## Glyat Glycine N-acyltransferase in Rattus norvegicus [Q5PQT3]

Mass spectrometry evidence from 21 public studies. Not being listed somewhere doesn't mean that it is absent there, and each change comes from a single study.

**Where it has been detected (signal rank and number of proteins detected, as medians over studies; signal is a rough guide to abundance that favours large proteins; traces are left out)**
  kidney tubules; rank 62 of 5900 (1 study)
  glomerulus; rank 74 of 6200 (1 study)
  kidney; rank 110 of 4000 (6 studies, 79 to 210)
  liver; rank 300 of 3000 (14 studies, middle half 280 to 410)
  primary hepatocytes; rank 460 of 2200 (1 study)

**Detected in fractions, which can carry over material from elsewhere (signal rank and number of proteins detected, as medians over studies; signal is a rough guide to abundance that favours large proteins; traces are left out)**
  kidney, mitochondria; rank 33 of 810 (1 study)
  outer renal cortex, depleted of abundant proteins; rank 84 of 1500 (1 study)
  juxtamedullary renal cortex, depleted of abundant proteins; rank 100 of 1500 (1 study)
  liver, microsomes; rank 1200 of 5400 (1 study)

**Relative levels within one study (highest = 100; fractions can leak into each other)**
  kidney 100, liver 52
  kidney 100

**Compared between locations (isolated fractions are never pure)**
  brain vs liver — Rattus norvegicus — quantified only in liver (n=3)
  kidney vs lung — Rattus norvegicus — 140× higher (n=8, technical repeats)
  kidney vs liver — Rattus norvegicus — 2.1× higher (n=3)
  tubules vs glomeruli, after ex vivo perifusion — Rattus norvegicus — 2× higher (n=3)
  lung vs kidney — Rattus norvegicus — quantified only in kidney (n=4)
  testis vs liver, both fresh frozen — Rattus norvegicus — quantified only in liver frozen (n=4)
  testis vs liver — Rattus norvegicus — quantified only in liver (n=3)